## Heat shock 70 kDa protein 3 (LOC103650526) in Zea mays

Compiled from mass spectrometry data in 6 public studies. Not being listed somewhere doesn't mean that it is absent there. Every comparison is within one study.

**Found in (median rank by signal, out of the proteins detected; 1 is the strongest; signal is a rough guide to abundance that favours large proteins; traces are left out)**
• embryo — #43 of 1700 (1 study)
• root — #67 of 1600 (4 studies, 39 to 100)
• callus — #120 of 1400 (1 study)
• leaf — #230 of 1400 (2 studies, 57 to 410)
• leaf (Zea mays with Bipolaris maydis) — #430 of 680 (1 study)

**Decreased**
• callus induced from immature embryo (one month) vs immature embryo — callus induced in culture from immature zygotic embryos of maize Tuxpeño VS-535 vs immature zygotic embryos of maize Tuxpeño VS-535 — 1.7-fold (n=3)